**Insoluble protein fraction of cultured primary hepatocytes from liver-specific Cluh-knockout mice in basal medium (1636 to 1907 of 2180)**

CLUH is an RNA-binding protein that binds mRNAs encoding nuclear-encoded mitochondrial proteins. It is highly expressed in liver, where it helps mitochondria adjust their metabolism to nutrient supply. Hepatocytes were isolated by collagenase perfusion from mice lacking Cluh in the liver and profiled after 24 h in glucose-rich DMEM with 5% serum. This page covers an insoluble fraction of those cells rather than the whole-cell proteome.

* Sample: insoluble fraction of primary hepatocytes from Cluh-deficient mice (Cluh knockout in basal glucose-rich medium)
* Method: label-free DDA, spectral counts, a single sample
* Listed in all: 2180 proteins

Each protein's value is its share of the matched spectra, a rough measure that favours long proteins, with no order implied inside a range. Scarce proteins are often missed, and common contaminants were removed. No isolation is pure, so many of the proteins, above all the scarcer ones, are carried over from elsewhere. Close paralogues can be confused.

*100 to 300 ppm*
* Alad (Delta-aminolevulinic acid dehydratase) [usual location: cytoplasm and cytosol]
* Api5 (Apoptosis inhibitor 5) [usual location: nucleus and cytoplasm]
* Atic (Bifunctional purine biosynthesis protein ATIC) [usual location: cytoplasm and cytosol]
* B4galt1 (Beta-1,4-galactosyltransferase 1) [usual location: Golgi and cell membrane]
* Bzw1 (eIF5-mimic protein 2)
* Cd82 (CD82 antigen) [usual location: cell membrane and cytoplasmic vesicle]
* Cfl2 (Cofilin-2) [usual location: nucleus and cytoplasm]
* Cnn3 (Calponin-3)
* Cobll1 (Cordon-bleu protein-like 1)
* Cstf2 (Cleavage stimulation factor subunit 2) [usual location: nucleus]
* Dctn2 (Dynactin subunit 2) [usual location: cytoplasm and cytoskeleton]
* Ddx18 (ATP-dependent RNA helicase DDX18) [usual location: nucleus and nucleolus]
* Dhx9 (ATP-dependent RNA helicase A) [usual location: nucleus and nucleoplasm]
* Dync1h1 (Cytoplasmic dynein 1 heavy chain 1) [usual location: cytoplasm and cytoskeleton]
* Eif3e (Eukaryotic translation initiation factor 3 subunit E) [usual location: cytoplasm and nucleus]
* Elob (Elongin-B) [usual location: nucleus]
* Ero1b (ERO1-like protein beta) [usual location: endoplasmic reticulum]
* Esyt1 (Extended synaptotagmin-1) [usual location: endoplasmic reticulum and cell membrane]
* F11r (Junctional adhesion molecule A) [usual location: cell junction and tight junction]
* Fxn (Frataxin, mitochondrial) [usual location: mitochondrion and cytoplasm]
* Gna13 (Guanine nucleotide-binding protein subunit alpha-13) [usual location: membrane and melanosome]
* Gnl3 (Guanine nucleotide-binding protein-like 3) [usual location: nucleus and nucleolus]
* Golga4 (Golgin subfamily A member 4) [usual location: cytoplasm and Golgi]
* Gsta4 (Glutathione S-transferase A4) [usual location: cytoplasm]
* Hdhd2 (Haloacid dehalogenase-like hydrolase domain-containing protein 2)
* Isoc1 (Isochorismatase domain-containing protein 1)
* Kpna3 (Importin subunit alpha-4) [usual location: cytoplasm and nucleus]
* Lias (Lipoyl synthase, mitochondrial) [usual location: mitochondrion]
* Lyar (Cell growth-regulating nucleolar protein) [usual location: nucleus and nucleolus]
* Mbl1 (Mannose-binding protein A) [usual location: secreted]
* Mif (Macrophage migration inhibitory factor) [usual location: secreted and cytoplasm]
* Mospd2 (Motile sperm domain-containing protein 2) [usual location: endoplasmic reticulum]
* Mrps6 (Small ribosomal subunit protein bS6m) [usual location: mitochondrion]
* Npc1 (NPC intracellular cholesterol transporter 1) [usual location: late endosome membrane and lysosome]
* Nubpl (Iron-sulfur cluster transfer protein NUBPL) [usual location: mitochondrion]
* Nudc (Nuclear migration protein nudC) [usual location: cytoplasm and cytoskeleton]
* Nup155 (Nuclear pore complex protein Nup155) [usual location: nucleus and nuclear pore complex]
* Nup50 (Nuclear pore complex protein Nup50) [usual location: nucleus and nuclear pore complex]
* Osbpl8 (Oxysterol-binding protein-related protein 8) [usual location: endoplasmic reticulum and nucleus]
* Pak1ip1 (p21-activated protein kinase-interacting protein 1) [usual location: nucleus and nucleolus]
* Pcmt1 (Protein-L-isoaspartate(D-aspartate) O-methyltransferase) [usual location: cytoplasm and cytosol]
* Pdlim1 (PDZ and LIM domain protein 1) [usual location: cytoplasm and cytoskeleton]
* Ppid (Peptidyl-prolyl cis-trans isomerase D) [usual location: cytoplasm and nucleus]
* Psmd4 (26S proteasome non-ATPase regulatory subunit 4)
* Ptma (Prothymosin alpha) [usual location: nucleus]
* Ptpn1 (Tyrosine-protein phosphatase non-receptor type 1) [usual location: endoplasmic reticulum]
* Rars2 (Probable arginine--tRNA ligase, mitochondrial) [usual location: mitochondrion]
* Rbm25 (RNA-binding protein 25) [usual location: nucleus and cytoplasm]
* Rpl36a (Large ribosomal subunit protein eL42) [usual location: cytoplasm]
* Sarnp (SAP domain-containing ribonucleoprotein) [usual location: nucleus]
* Septin2 (Septin-2) [usual location: cytoplasm and cytoskeleton]
* Sf3b2 (Splicing factor 3B subunit 2) [usual location: nucleus]
* Slc22a27 (Solute carrier family 22 member 27) [usual location: cell membrane]
* Slc25a25 (Mitochondrial adenyl nucleotide antiporter SLC25A25) [usual location: mitochondrion]
* Slco1a4 (Solute carrier organic anion transporter family member 1A4) [usual location: cell membrane]
* Srsf3 (Serine/arginine-rich splicing factor 3) [usual location: nucleus and cytoplasm]
* Srsf6 (Serine/arginine-rich splicing factor 6) [usual location: nucleus]
* Stom (Stomatin) [usual location: cell membrane and cytoplasm]
* Sypl1 (Synaptophysin-like protein 1) [usual location: cytoplasmic vesicle membrane and melanosome]
* Tap2 (Antigen peptide transporter 2) [usual location: endoplasmic reticulum]
* Tbca (Tubulin-specific chaperone A) [usual location: cytoplasm and cytoskeleton]
* Tfg (TFG protein)
* Tpm1 (Tropomyosin alpha-1 chain) [usual location: cytoplasm and cytoskeleton]
* Tpm3 (Tropomyosin alpha-3 chain) [usual location: cytoplasm and cytoskeleton]
* Tubb2a (Tubulin beta-2A chain) [usual location: cytoplasm and cytoskeleton]
* Ube2j1 (Ubiquitin-conjugating enzyme E2 J1) [usual location: endoplasmic reticulum]
* Ugt3a1 (UDP-glucuronosyltransferase 3A1) [usual location: membrane]
* Xylb (Xylulose kinase)
* Zw10 (Centromere/kinetochore protein zw10 homolog) [usual location: cytoplasm and endoplasmic reticulum]

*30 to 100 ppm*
* Abhd12 (Lysophosphatidylserine lipase ABHD12) [usual location: endoplasmic reticulum and mitochondrion]
* Acat3 (Acetyl CoA transferase-like protein)
* Acbd3 (Golgi resident protein GCP60) [usual location: Golgi and mitochondrion]
* Acot2 (Acyl-coenzyme A thioesterase 2, mitochondrial) [usual location: mitochondrion]
* Afg1l (AFG1-like ATPase) [usual location: mitochondrion]
* Agk (Acylglycerol kinase, mitochondrial) [usual location: mitochondrion]
* Agpat3 (1-acyl-sn-glycerol-3-phosphate acyltransferase gamma) [usual location: endoplasmic reticulum and nucleus]
* Agps (Alkyldihydroxyacetonephosphate synthase, peroxisomal) [usual location: peroxisome]
* Ankfy1 (Rabankyrin-5) [usual location: cytoplasm and endosome membrane]
* Ap1b1 (AP-1 complex subunit beta-1) [usual location: cytoplasmic vesicle and clathrin-coated vesicle membrane]
* Apom (Apolipoprotein M) [usual location: secreted]
* Arl1 (ADP-ribosylation factor-like protein 1) [usual location: Golgi and membrane]
* Arpc5 (Actin-related protein 2/3 complex subunit 5) [usual location: cytoplasm and cytoskeleton]
* Atp1b3 (Sodium/potassium-transporting ATPase subunit beta-3) [usual location: apical cell membrane and basolateral cell membrane]
* B4galnt1 (Beta-1,4 N-acetylgalactosaminyltransferase 1) [usual location: Golgi]
* Bad (Bcl2-associated agonist of cell death) [usual location: mitochondrion and cytoplasm]
* Bco2 (Carotenoid-cleaving dioxygenase, mitochondrial) [usual location: mitochondrion]
* C1galt1 (Glycoprotein-N-acetylgalactosamine 3-beta-galactosyltransferase 1) [usual location: membrane]
* Ccar1 (Cell division cycle and apoptosis regulator protein 1) [usual location: cytoplasm and perinuclear region]
* Cd9 (CD9 antigen) [usual location: cell membrane and membrane]
* Chid1 (Chitinase domain-containing protein 1) [usual location: secreted and lysosome]
* Chtop (Chromatin target of PRMT1 protein) [usual location: nucleus and nucleolus]
* Ckm (Creatine kinase M-type) [usual location: cytoplasm]
* Clic4 (Chloride intracellular channel protein 4) [usual location: cytoplasm and cytoskeleton]
* Cmpk2 (UMP-CMP kinase 2, mitochondrial) [usual location: mitochondrion]
* Cope (Coatomer subunit epsilon) [usual location: cytoplasm and Golgi]
* Cops4 (COP9 signalosome complex subunit 4) [usual location: cytoplasm and nucleus]
* Coro1c (Coronin-1C) [usual location: cell membrane and cell projection]
* Cox19 (Cytochrome c oxidase assembly protein COX19) [usual location: cytoplasm and cytosol]
* Cox7a2l (Cytochrome c oxidase subunit 7A2-like, mitochondrial) [usual location: mitochondrion]
* Ctsc (Dipeptidyl peptidase 1) [usual location: lysosome]
* Ddx17 (Probable ATP-dependent RNA helicase DDX17) [usual location: nucleus and nucleolus]
* Ddx6 (Probable ATP-dependent RNA helicase DDX6) [usual location: cytoplasm and p-body]
* Dhodh (Dihydroorotate dehydrogenase (quinone), mitochondrial) [usual location: mitochondrion]
* Dhx34 (Probable ATP-dependent RNA helicase DHX34)
* Dnajc10 (DnaJ homolog subfamily C member 10) [usual location: endoplasmic reticulum]
* Dnttip2 (Deoxynucleotidyltransferase terminal-interacting protein 2) [usual location: nucleus and nucleolus]
* Dpp7 (Dipeptidyl peptidase 2) [usual location: lysosome and cytoplasmic vesicle]
* Dsp (Desmoplakin) [usual location: cell junction and desmosome]
* Ears2 (Nondiscriminating glutamyl-tRNA synthetase EARS2, mitochondrial) [usual location: mitochondrion]
* Ebpl (Emopamil-binding protein-like) [usual location: endoplasmic reticulum]
* Edf1 (Endothelial differentiation-related factor 1) [usual location: cytoplasm and nucleus]
* Eif2a (Eukaryotic translation initiation factor 2A)
* Eif3d (Eukaryotic translation initiation factor 3 subunit D) [usual location: cytoplasm]
* Eif3j1 (Eukaryotic translation initiation factor 3 subunit J-A) [usual location: cytoplasm]
* Eif5 (Eukaryotic translation initiation factor 5) [usual location: cytoplasm]
* Eloc (Elongin-C) [usual location: nucleus]
* Emc4 (ER membrane protein complex subunit 4) [usual location: endoplasmic reticulum]
* Emc8 (ER membrane protein complex subunit 8) [usual location: endoplasmic reticulum]
* Epb41l5 (Band 4.1-like protein 5) [usual location: cytoplasm and cell junction]
* Ergic3 (Endoplasmic reticulum-Golgi intermediate compartment protein 3) [usual location: endoplasmic reticulum and Golgi]
* Ewsr1 (RNA-binding protein EWS) [usual location: nucleus and cytoplasm]
* F3 (Tissue factor) [usual location: membrane]
* Faf2 (FAS-associated factor 2) [usual location: cytoplasm and lipid droplet]
* Fetub (Fetuin-B) [usual location: secreted]
* Fggy (FGGY carbohydrate kinase domain-containing protein)
* Ftsj3 (pre-rRNA 2'-O-ribose RNA methyltransferase FTSJ3) [usual location: nucleus and nucleolus]
* Gadd45gip1 (Large ribosomal subunit protein mL64) [usual location: mitochondrion and nucleus]
* Galk1 (Galactokinase)
* Gfm2 (Ribosome-releasing factor 2, mitochondrial) [usual location: mitochondrion]
* Gjb1 (Gap junction beta-1 protein) [usual location: cell membrane and cell junction]
* Glb1 (Beta-galactosidase) [usual location: lysosome]
* Gng12 (Guanine nucleotide-binding protein G(I)/G(S)/G(O) subunit gamma-12) [usual location: cell membrane]
* Gosr1 (Golgi SNAP receptor complex member 1) [usual location: Golgi]
* Grsf1 (G-rich sequence factor 1) [usual location: mitochondrion]
* Gstm3 (Glutathione S-transferase Mu 3) [usual location: cytoplasm]
* Gstt2 (Glutathione S-transferase theta-2) [usual location: cytoplasm and cytosol]
* H2-T23 (H-2 class I histocompatibility antigen, D-37 alpha chain) [usual location: membrane]
* H2az1 (Histone H2A.Z) [usual location: nucleus and chromosome]
* H3c2 (Histone H3.2) [usual location: nucleus and chromosome]
* Hccs (Holocytochrome c-type synthase) [usual location: mitochondrion and membrane]
* Helz2 (3'-5' exoribonuclease HELZ2) [usual location: cytoplasm]
* Hnrnpdl (Heterogeneous nuclear ribonucleoprotein D-like) [usual location: nucleus and cytoplasm]
* Hpcal1 (Hippocalcin-like protein 1) [usual location: membrane]
* Hras (GTPase HRas) [usual location: cell membrane and Golgi]
* Igf2r (Cation-independent mannose-6-phosphate receptor) [usual location: Golgi and endosome membrane]
* Itpr1 (Inositol 1,4,5-trisphosphate-gated calcium channel ITPR1) [usual location: endoplasmic reticulum and cytoplasmic vesicle]
* Kynu (Kynureninase) [usual location: cytoplasm and cytosol]
* Lamtor2 (Ragulator complex protein LAMTOR2) [usual location: late endosome membrane and lysosome]
* Lars2 (Probable leucine--tRNA ligase, mitochondrial) [usual location: mitochondrion]
* Lpcat3 (Lysophospholipid acyltransferase 5) [usual location: endoplasmic reticulum]
* Lss (Lanosterol synthase) [usual location: endoplasmic reticulum]
* Maip1 (m-AAA protease-interacting protein 1, mitochondrial) [usual location: mitochondrion]
* Mars1 (Methionine--tRNA ligase, cytoplasmic) [usual location: cytoplasm and cytosol]
* Mcu (Calcium uniporter protein, mitochondrial) [usual location: mitochondrion]
* Mecp2 (Methyl-CpG-binding protein 2) [usual location: nucleus]
* Mfge8 (Lactadherin) [usual location: membrane and secreted]
* Mipep (Mitochondrial intermediate peptidase) [usual location: mitochondrion]
* Mmgt1 (ER membrane protein complex subunit 5) [usual location: endoplasmic reticulum and Golgi]
* Mpc1 (Mitochondrial pyruvate carrier 1) [usual location: mitochondrion]
* Mpv17 (Mitochondrial inner membrane protein Mpv17) [usual location: mitochondrion]
* Mrpl10 (Large ribosomal subunit protein uL10m) [usual location: mitochondrion]
* Mrpl52 (Large ribosomal subunit protein mL52) [usual location: mitochondrion]
* Mrpl54 (Large ribosomal subunit protein mL54) [usual location: mitochondrion]
* Mrpl57 (Large ribosomal subunit protein mL63) [usual location: mitochondrion]
* Mrps18a (Large ribosomal subunit protein mL66) [usual location: mitochondrion]
* Mrps21 (Small ribosomal subunit protein bS21m) [usual location: mitochondrion]
* Mtpn (Myotrophin) [usual location: cytoplasm and nucleus]
* Mtres1 (Mitochondrial transcription rescue factor 1) [usual location: mitochondrion]
* Mtrex (Exosome RNA helicase MTR4) [usual location: nucleus and nucleoplasm]
* Myo1c (Unconventional myosin-Ic) [usual location: cytoplasm and nucleus]
* Naga (Alpha-N-acetylgalactosaminidase) [usual location: lysosome]
* Naprt (Nicotinate phosphoribosyltransferase) [usual location: cytoplasm and cytosol]
* Nat8f1 (N-acetyltransferase 8F1) [usual location: membrane]
* Ndst1 (Bifunctional heparan sulfate N-deacetylase/N-sulfotransferase 1) [usual location: Golgi]
* Ndufa3 (NADH dehydrogenase [ubiquinone] 1 alpha subcomplex subunit 3) [usual location: mitochondrion]
* Nedd8 (Ubiquitin-like protein NEDD8) [usual location: nucleus]
* Nipsnap2 (Protein NipSnap homolog 2) [usual location: mitochondrion and cytoplasm]
* Nmt1 (Glycylpeptide N-tetradecanoyltransferase 1) [usual location: cytoplasm and cytosol]
* Nploc4 (Nuclear protein localization protein 4 homolog) [usual location: cytoplasm and cytosol]
* Nsun2 (RNA cytosine C(5)-methyltransferase NSUN2) [usual location: nucleus and nucleolus]
* Nudt21 (Cleavage and polyadenylation specificity factor subunit 5) [usual location: nucleus and cytoplasm]
* Nup153 (Nuclear pore complex protein Nup153) [usual location: nucleus and nuclear pore complex]
* Ociad2 (OCIA domain-containing protein 2) [usual location: endosome and mitochondrion]
* Pabpn1 (Polyadenylate-binding protein 2) [usual location: cytoplasm and nucleus]
* Paics (Bifunctional phosphoribosylaminoimidazole carboxylase/phosphoribosylaminoimidazole succinocarboxamide synthetase)
* Pcnp (PEST proteolytic signal-containing nuclear protein) [usual location: nucleus]
* Pds5a (Sister chromatid cohesion protein PDS5 homolog A) [usual location: nucleus]
* Pef1 (Peflin) [usual location: cytoplasm and endoplasmic reticulum]
* Pex12 (Peroxisome assembly protein 12) [usual location: peroxisome]
* Pex13 (Peroxisomal membrane protein PEX13) [usual location: peroxisome]
* Pex5 (Peroxisomal targeting signal 1 receptor) [usual location: cytoplasm and cytosol]
* Pex6 (Peroxisomal ATPase PEX6) [usual location: cytoplasm and cytosol]
* Pi4k2a (Phosphatidylinositol 4-kinase type 2-alpha) [usual location: Golgi and membrane raft]
* Picalm (Phosphatidylinositol-binding clathrin assembly protein) [usual location: cell membrane and membrane]
* Pigs (GPI-anchor transamidase component PIGS) [usual location: endoplasmic reticulum]
* Pml (Protein PML) [usual location: nucleus and nucleoplasm]
* Polr2e (DNA-directed RNA polymerases I, II, and III subunit RPABC1) [usual location: nucleus and nucleolus]
* Ppp1cb (Serine/threonine-protein phosphatase PP1-beta catalytic subunit) [usual location: cytoplasm and nucleus]
* Prcp (Lysosomal Pro-X carboxypeptidase) [usual location: lysosome]
* Psmb6 (Proteasome subunit beta type-6) [usual location: cytoplasm and nucleus]
* Psmb7 (Proteasome subunit beta type-7) [usual location: cytoplasm and nucleus]
* Psmb8 (Proteasome subunit beta type-8) [usual location: cytoplasm and nucleus]
* Psmd14 (26S proteasome non-ATPase regulatory subunit 14)
* Ptprj (Receptor-type tyrosine-protein phosphatase eta) [usual location: cell membrane and cell projection]
* Purb (Transcriptional regulator protein Pur-beta) [usual location: nucleus]
* Pym1 (Partner of Y14 and mago) [usual location: cytoplasm and nucleus]
* Q3TVP0 (High mobility group protein HMG-I/HMG-Y)
* Rab6a (Ras-related protein Rab-6A) [usual location: Golgi and cytoplasmic vesicle]
* Rad23b (UV excision repair protein RAD23 homolog B) [usual location: nucleus and cytoplasm]
* Rai14 (Ankycorbin) [usual location: cytoplasm and cytoskeleton]
* Rap2c (Ras-related protein Rap-2c) [usual location: cytoplasm and recycling endosome membrane]
* Rdh13 (Retinol dehydrogenase 13) [usual location: mitochondrion]
* Rpl36 (Large ribosomal subunit protein eL36) [usual location: cytoplasm and cytosol]
* Sbds (Ribosome maturation protein SBDS) [usual location: cytoplasm and nucleus]
* Sc5d (Lathosterol oxidase) [usual location: endoplasmic reticulum]
* Scamp3 (Secretory carrier-associated membrane protein 3) [usual location: membrane]
* Scarb1 (Scavenger receptor class B member 1) [usual location: cell membrane and membrane]
* Sdf2 (Stromal cell-derived factor 2) [usual location: secreted]
* Sec24d (SEC24 homolog D, COPII coat complex component)
* Sf1 (Splicing factor 1) [usual location: nucleus]
* Sf3a2 (Splicing factor 3A subunit 2) [usual location: nucleus]
* Skic8 (Superkiller complex protein 8) [usual location: nucleus and cytoplasm]
* Slc20a2 (Sodium-dependent phosphate transporter 2) [usual location: cell membrane and apical cell membrane]
* Slc25a45 (Solute carrier family 25 member 45) [usual location: mitochondrion]
* Slc38a3 (Sodium-coupled neutral amino acid transporter 3) [usual location: cell membrane and basolateral cell membrane]
* Slc44a1 (Choline transporter-like protein 1) [usual location: cell membrane and mitochondrion]
* Slc67a1 (Solute carrier family 22 member 18) [usual location: apical cell membrane]
* Slco2b1 (Solute carrier organic anion transporter family member 2B1) [usual location: cell membrane and basal cell membrane]
* Slmap (Sarcolemmal membrane-associated protein) [usual location: cell membrane and sarcolemma]
* Snrpd3 (Small nuclear ribonucleoprotein Sm D3) [usual location: cytoplasm and cytosol]
* Snx3 (Sorting nexin-3) [usual location: early endosome and cytoplasmic vesicle]
* Snx5 (Sorting nexin-5) [usual location: endosome and early endosome]
* Spcs3 (Signal peptidase complex subunit 3) [usual location: endoplasmic reticulum]
* Sppl2a (Signal peptide peptidase-like 2A) [usual location: late endosome membrane and lysosome]
* Sptlc1 (Serine palmitoyltransferase 1) [usual location: endoplasmic reticulum]
* Srp14 (Signal recognition particle 14 kDa protein) [usual location: cytoplasm]
* Srp68 (Signal recognition particle subunit SRP68) [usual location: cytoplasm and nucleus]
* Srp9 (Signal recognition particle 9 kDa protein) [usual location: cytoplasm]
* Srsf4 (Serine/arginine-rich splicing factor 4) [usual location: nucleus]
* St3gal1 (CMP-N-acetylneuraminate-beta-galactosamide-alpha-2,3-sialyltransferase 1) [usual location: Golgi and secreted]
* St6gal1 (Beta-galactoside alpha-2,6-sialyltransferase 1) [usual location: Golgi and secreted]
* Steap4 (Metalloreductase STEAP4) [usual location: cell membrane and Golgi]
* Stim2 (Stromal interaction molecule 2) [usual location: endoplasmic reticulum]
* Strap (Serine-threonine kinase receptor-associated protein) [usual location: cytoplasm and nucleus]
* Sult2a1 (Sulfotransferase 2A1) [usual location: cytoplasm]
* Sumo1 (Small ubiquitin-related modifier 1) [usual location: nucleus and cytoplasm]
* Surf1 (Surfeit locus protein 1) [usual location: mitochondrion]
* Sympk (Symplekin) [usual location: cytoplasm and cytoskeleton]
* Tagln2 (Transgelin-2)
* Tars2 (Threonine--tRNA ligase, mitochondrial) [usual location: mitochondrion]
* Tex264 (Testis-expressed protein 264 homolog) [usual location: endoplasmic reticulum and cytoplasmic vesicle]
* Timm10b (Mitochondrial import inner membrane translocase subunit Tim10 B) [usual location: mitochondrion]
* Timm21 (Mitochondrial import inner membrane translocase subunit Tim21) [usual location: mitochondrion]
* Tmcc1 (Transmembrane and coiled-coil domains protein 1) [usual location: endoplasmic reticulum]
* Tmem205 (Transmembrane protein 205) [usual location: membrane]
* Tmem256 (Transmembrane protein 256) [usual location: membrane]
* Tpd52l2 (Tumor protein D54)
* Tpmt (Thiopurine S-methyltransferase) [usual location: cytoplasm]
* Tpp2 (Tripeptidyl-peptidase 2) [usual location: cytoplasm and nucleus]
* Trim14 (Tripartite motif-containing protein 14) [usual location: mitochondrion and cytoplasmic vesicle]
* Ttc38 (Tetratricopeptide repeat protein 38)
* Ttn (Titin) [usual location: cytoplasm and nucleus]
* Ttpa (Alpha-tocopherol transfer protein) [usual location: cytoplasm]
* Tubb5 (Tubulin beta-5 chain) [usual location: cytoplasm and cytoskeleton]
* Txlna (Alpha-taxilin)
* Ube2n (Ubiquitin-conjugating enzyme E2 N) [usual location: nucleus and cytoplasm]
* Ubqln1 (Ubiquilin-1) [usual location: nucleus and cytoplasm]
* Ufm1 (Ubiquitin-fold modifier 1) [usual location: nucleus and cytoplasm]
* Vnn1 (Pantetheinase) [usual location: cell membrane]
* Vps35 (Vacuolar protein sorting-associated protein 35) [usual location: cytoplasm and membrane]
* Vti1b (Vesicle transport through interaction with t-SNAREs homolog 1B) [usual location: early endosome membrane and late endosome membrane]
* Zc3h4 (Zinc finger CCCH domain-containing protein 4) [usual location: chromosome]